LOC107891462 (Protein groES) in Gossypium hirsutum [A0A1U8I0J1]

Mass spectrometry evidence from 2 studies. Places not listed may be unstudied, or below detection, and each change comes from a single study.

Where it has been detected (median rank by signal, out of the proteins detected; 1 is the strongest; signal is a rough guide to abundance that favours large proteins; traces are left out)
pollen, tetrad stage	#89 of 4400 (1 study)
leaf	#210 of 3000 (1 study)
anther	#240 of 3100 (1 study)
pollen, uninucleate microspore stage	#310 of 4400 (1 study)
pollen, binucleate microspore stage	#600 of 4500 (1 study)
mature pollen	#860 of 4400 (1 study)
pollen	#480 of 810 (1 study)